Title: Dazap1 DAZ-associated protein 1, Mus musculus [Q9JII5] (entries 1 to 199 of 398)

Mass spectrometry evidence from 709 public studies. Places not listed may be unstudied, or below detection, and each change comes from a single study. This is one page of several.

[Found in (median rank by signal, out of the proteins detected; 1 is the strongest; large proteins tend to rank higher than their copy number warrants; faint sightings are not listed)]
  round spermatids: rank 150 of 6100 (2 studies, 72 to 230)
  small cell lung cancer cells: rank 320 of 5700 (1 study)
  forebrain excitatory neurons: rank 300 of 4700 (1 study)
  CGR8 cells: rank 340 of 6000 (1 study)
  spleen T cells: rank 260 of 3300 (1 study)
  lung adenocarcinoma cells: rank 350 of 5500 (1 study)
  pancreatic epithelial cells: rank 350 of 5400 (1 study)
  J774A.1 cells: rank 440 of 5900 (1 study)
  rod photoreceptors: rank 190 of 1100 (1 study)
  hepatoma cells: rank 600 of 8600 (1 study)
  pluripotent stem cells: rank 560 of 7000 (1 study)
  bone marrow pro/pre-B cells: rank 430 of 4200 (1 study)
  CD8+ T cells: rank 560 of 6500 (15 studies, middle half 410 to 820)
  orthotopic ovarian tumor: rank 210 of 930 (1 study)
  activated T cells: rank 340 of 2300 (1 study)
  blood myeloid cells: rank 550 of 6000 (1 study)
  induced regulatory T cells: rank 450 of 3800 (1 study)
  MEF cells: rank 540 of 5100 (1 study)
  leukemia stem cells: rank 600 of 6100 (2 studies, 540 to 660)
  LSK hematopoietic stem and progenitor cells: rank 300 of 1500 (1 study)
  peritoneal macrophages: rank 660 of 6800 (1 study)
  kidney glomerulus: rank 770 of 8800 (1 study)
  iKras PDAC cells: rank 600 of 5100 (1 study)
  primary myoblasts: rank 590 of 5000 (2 studies, 500 to 690)
  splenic CD4+ T cells: rank 360 of 1700 (1 study)
  cancer-associated fibroblasts: rank 660 of 5500 (1 study)
  splenic red pulp macrophages: rank 730 of 6400 (1 study)
  activated B cells: rank 810 of 7800 (2 studies, 350 to 1300)
  embryonic cerebral cortex: rank 720 of 6200 (2 studies, 720 to 730)
  CD4+ T cells: rank 720 of 6100 (9 studies, middle half 650 to 910)
  retinal progenitor cells: rank 650 of 4700 (1 study)
  pancreatic cancer cells: rank 800 of 7100 (1 study)
  kidney medullary cells: rank 620 of 4200 (1 study)
  primary neurons: rank 920 of 9200 (1 study)
  blood progenitor cells: rank 880 of 8300 (1 study)
  B cells: rank 760 of 6000 (3 studies, 480 to 1600)
  hematopoietic stem cells: rank 690 of 5100 (2 studies, 620 to 760)
  RIL-175 cells: rank 430 of 1900 (1 study)
  Hepa 1-6 cells: rank 790 of 6100 (2 studies, 470 to 1100)
  testis: rank 720 of 5200 (9 studies, middle half 390 to 1400)
  IMG microglial cells: rank 890 of 7700 (2 studies, 860 to 920)
  spermatogonia: rank 780 of 5900 (2 studies, 770 to 800)
  retina: rank 700 of 4400 (13 studies, middle half 650 to 980)
  BMA3.1A7 cells: rank 780 of 5500 (1 study)
  preMegE bone marrow progenitors: rank 680 of 4200 (1 study)
  spleen: rank 800 of 5700 (12 studies, middle half 580 to 1600)
  renal proximal tubule cells: rank 480 of 2000 (1 study)
  intestinal epithelial cells: rank 920 of 7300 (1 study)
  gastruloids: rank 770 of 5000 (1 study)
  bone marrow inflammatory monocytes: rank 880 of 6700 (1 study)
  glomerulus: rank 850 of 6100 (3 studies, 510 to 1700)
  mast cells: rank 880 of 6600 (1 study)
  spermatocytes: rank 910 of 7000 (1 study)
  liver endothelial cells: rank 700 of 4100 (1 study)
  lineage-negative bone marrow cells: rank 690 of 4000 (1 study)
  pre-B cells: rank 600 of 3000 (2 studies, 240 to 960)
  neuroblastoma tumor: rank 1000 of 8200 (2 studies, 500 to 1500)
  RAW264.7 cells: rank 770 of 4900 (5 studies, 300 to 1600)
  Ba/F3 cells: rank 790 of 4900 (3 studies, 750 to 1300)
  preCFU-E bone marrow progenitors: rank 750 of 4400 (1 study)
  NCU10K cells: rank 700 of 3600 (1 study)
  MIN6 cells: rank 890 of 5600 (2 studies, 510 to 1300)
  γδT17 cells: rank 930 of 6100 (1 study)
  spleen B cells: rank 920 of 5900 (2 studies, 760 to 1100)
  embryonic fibroblasts: rank 840 of 4800 (26 studies, middle half 640 to 1300)
  MutuDC cells: rank 970 of 6400 (1 study)
  Neuro-2a cells: rank 880 of 5200 (4 studies, 700 to 1200)
  cytotoxic T cells: rank 980 of 6600 (5 studies, 850 to 1000)
  Hoxb8 progenitor cells: rank 840 of 4800 (1 study)
  marginal zone B cells: rank 860 of 4900 (1 study)
  Hoxb8-derived neutrophils: rank 770 of 3900 (1 study)
  splenic marginal zone B cells: rank 870 of 4900 (1 study)
  Paneth cells (Mus musculus with Salmonella enterica): rank 850 of 4600 (1 study)
  T cells: rank 980 of 6100 (3 studies, 490 to 1800)
  activated splenocytes: rank 900 of 5000 (1 study)
  naive CD8+ T cells: rank 870 of 4700 (2 studies, 650 to 1100)
  ovary: rank 1100 of 6900 (2 studies, 390 to 1700)
  muscle stem cells: rank 980 of 5900 (2 studies, 780 to 1200)
  Th2 cells: rank 1100 of 7200 (2 studies, 850 to 1300)
  mammary tumor cells: rank 680 of 2800 (2 studies, 440 to 930)
  spinal cord stem cell cultures: rank 910 of 4900 (1 study)
  pericytes: rank 930 of 5000 (1 study)
  trachea: rank 470 of 1300 (1 study)
  frontal cortex: rank 990 of 5400 (2 studies, 640 to 1300)
  Pfa1 embryonic fibroblasts: rank 590 of 1900 (1 study)
  fetal liver HSPCs: rank 830 of 3800 (1 study)
  neural stem cells: rank 820 of 3600 (4 studies, 560 to 860)
  C2C12 cells: rank 1100 of 6100 (2 studies, 930 to 1200)
  neural retina: rank 1100 of 6200 (2 studies, 440 to 1700)
  AML cells: rank 1000 of 5600 (1 study)
  neural progenitor cells: rank 940 of 4600 (2 studies, 600 to 1300)
  bEnd.3 cells: rank 1000 of 5300 (2 studies, 700 to 1300)
  calvarial osteoblasts: rank 970 of 4800 (1 study)
  small intestine: rank 1200 of 6900 (1 study)
  Paneth cells: rank 950 of 4600 (1 study)
  TtT/GF cells: rank 620 of 2000 (1 study)
  forearm bone: rank 1100 of 6400 (1 study)
  cortical GFP-negative cells: rank 900 of 3900 (2 studies, 740 to 1000)
  bone marrow monocytes: rank 920 of 4100 (1 study)
  cortical neurons: rank 1100 of 5500 (7 studies, 580 to 3700)
  embryonic stem cells: rank 1000 of 4900 (26 studies, middle half 780 to 1300)
  posterior presomitic mesoderm: rank 1200 of 7400 (1 study)
  cone photoreceptors: rank 490 of 1100 (1 study)
  jejunum: rank 1100 of 5400 (3 studies, 890 to 3700)
  gonadal white adipocytes: rank 1300 of 7600 (1 study)
  muscle satellite cells: rank 780 of 2700 (1 study)
  somites: rank 1300 of 7500 (1 study)
  pancreatic islets: rank 1200 of 5900 (5 studies, 820 to 3200)
  BV-2 cells: rank 1200 of 6000 (5 studies, 840 to 2000)
  bone marrow stromal cells: rank 440 of 800 (1 study)
  anterior presomitic mesoderm: rank 1300 of 7500 (1 study)
  cortical neurons (Mus musculus with West Nile virus): rank 1100 of 4800 (1 study)
  cultured microglia: rank 1300 of 7000 (1 study)
  dorsal root ganglion: rank 1400 of 7900 (3 studies, 940 to 2200)
  paw skin: rank 1300 of 6900 (2 studies)
  cardiac outflow tract: rank 1200 of 6200 (1 study)
  stomach: rank 1400 of 8000 (2 studies, 1100 to 1700)
  microglia: rank 1200 of 5600 (10 studies, middle half 780 to 1500)
  dentate gyrus granule cell layer: rank 970 of 3700 (1 study)
  T-cell blasts: rank 1000 of 4100 (1 study)
  cerebellum: rank 950 of 3500 (10 studies, middle half 740 to 1400)
  pelvis: rank 1300 of 6100 (1 study)
  visceral adipose tissue: rank 1300 of 6300 (2 studies, 1100 to 1500)
  glomerular endothelial cells: rank 1000 of 4000 (1 study)
  hematopoietic progenitor cells: rank 1300 of 6600 (1 study)
  hepatocytes: rank 1300 of 6600 (3 studies, 840 to 3800)
  head: rank 1300 of 5800 (1 study)
  spinal cord macrophages: rank 1500 of 8400 (1 study)
  cochlea: rank 610 of 1300 (1 study)
  aortic root: rank 840 of 2400 (1 study)
  neocortex: rank 1200 of 5100 (1 study)
  lung: rank 1200 of 5000 (20 studies, middle half 1000 to 1800)
  olfactory bulb: rank 1100 of 3600 (3 studies, 1000 to 1200)
  immortalized bone marrow-derived macrophages: rank 1200 of 4400 (5 studies, 380 to 1200)
  lung tumor: rank 1200 of 5000 (2 studies, 870 to 1600)
  intestinal organoids: rank 1200 of 4600 (3 studies, 1100 to 1300)
  calvaria: rank 1200 of 4600 (1 study)
  nucleus accumbens: rank 1300 of 5400 (1 study)
  astrocytes: rank 1500 of 6800 (2 studies, 1300 to 1700)
  E0771 cells: rank 1400 of 6000 (1 study)
  mIMCD-3 cells: rank 1300 of 5100 (2 studies, 330 to 2300)
  fibroblasts: rank 1500 of 6400 (2 studies, 610 to 2300)
  lung fibroblasts: rank 1500 of 7100 (1 study)
  intestine: rank 1400 of 6000 (4 studies, 1000 to 2500)
  brain endothelial cells: rank 1300 of 4900 (4 studies, 710 to 2900)
  NIH-3T3 cells: rank 1200 of 4600 (8 studies, middle half 860 to 1800)
  macrophages: rank 1400 of 5500 (2 studies, 1200 to 1500)
  C2C12 myotubes: rank 1100 of 3800 (3 studies, 750 to 2400)
  thoracic aorta: rank 1700 of 7900 (1 study)
  femur: rank 1500 of 6200 (1 study)
  naive CD4+ T cells: rank 1200 of 3800 (3 studies, 760 to 1900)
  subcutaneous white adipose tissue: rank 1600 of 6900 (2 studies, 1400 to 1800)
  cortico-hippocampal neurons: rank 1200 of 3800 (1 study)
  activated CD4+ T cells: rank 1300 of 4600 (2 studies, 1200 to 1400)
  cerebral cortex: rank 1400 of 5000 (13 studies, middle half 1000 to 1900)
  liver sinusoidal endothelial cells: rank 1600 of 6500 (1 study)
  Hoxb8-derived macrophages: rank 1300 of 4300 (1 study)
  small intestine epithelium: rank 1300 of 4200 (2 studies, 890 to 1600)
  oocytes: rank 870 of 2000 (5 studies, 760 to 1200)
  Pfa1 cells: rank 1300 of 4100 (1 study)
  natural killer cells: rank 1300 of 4600 (1 study)
  osteoclasts: rank 1200 of 3400 (1 study)
  lung neutrophils: rank 1200 of 4000 (2 studies, 720 to 1800)
  MPC3 cells: rank 1000 of 2500 (1 study)
  embryo head: rank 1700 of 7400 (1 study)
  sperm: rank 1300 of 4200 (3 studies, 1100 to 1400)
  peripheral nerve: rank 1100 of 2900 (1 study)
  cecum: rank 1300 of 4200 (1 study)
  mesangial cells: rank 1200 of 3500 (1 study)
  bone marrow neutrophils: rank 1300 of 4000 (3 studies, 440 to 1800)
  monocytic MDSCs: rank 900 of 1900 (1 study)
  proximal colon: rank 1600 of 5900 (1 study)
  subcutaneous adipose tissue: rank 1700 of 6200 (2 studies, 1400 to 1900)
  heart left ventricle: rank 1300 of 3500 (2 studies, 1100 to 1400)
  peritoneal exudate cells: rank 1500 of 4700 (1 study)
  cortical thymic epithelial cells: rank 1200 of 2900 (1 study)
  distal colon: rank 1700 of 6000 (1 study)
  thymus: rank 1900 of 7800 (3 studies, 620 to 4000)
  ileum: rank 1700 of 6100 (1 study)
  EpH4 cells: rank 930 of 1800 (1 study)
  pancreatic ductal adenocarcinoma xenograft (Homo sapiens with Mus musculus): rank 1200 of 2800 (1 study)
  LM3 cells: rank 1700 of 5800 (1 study)
  spinal cord neural stem cells: rank 1600 of 5400 (1 study)
  lymph node T cells: rank 1800 of 7000 (1 study)
  hippocampal CA pyramidal cell layer: rank 1400 of 3800 (1 study)
  left ventricle: rank 1600 of 4900 (3 studies, 1500 to 2200)
  skin: rank 1200 of 2600 (4 studies, 670 to 1500)
  CLU177 cells: rank 1500 of 4100 (1 study)
  brainstem: rank 1600 of 5000 (2 studies, 1100 to 2100)
  AML12 cells: rank 1500 of 4100 (3 studies, 990 to 1700)
  prostate: rank 1300 of 3100 (2 studies, 960 to 1600)
  epididymal white adipose tissue: rank 1600 of 4800 (5 studies, 1400 to 2000)
  brown adipose tissue: rank 1600 of 5000 (8 studies, middle half 1500 to 1800)
  kidney: rank 1700 of 5100 (21 studies, middle half 1400 to 2300)
  colon: rank 1400 of 3400 (11 studies, middle half 1200 to 1800)
  bone marrow-derived dendritic cells: rank 1300 of 3200 (1 study)
  B16 cells: rank 1800 of 5600 (1 study)
  cortical cultures: rank 1200 of 2700 (2 studies, 560 to 1900)
  skin fibroblasts: rank 1800 of 5400 (1 study)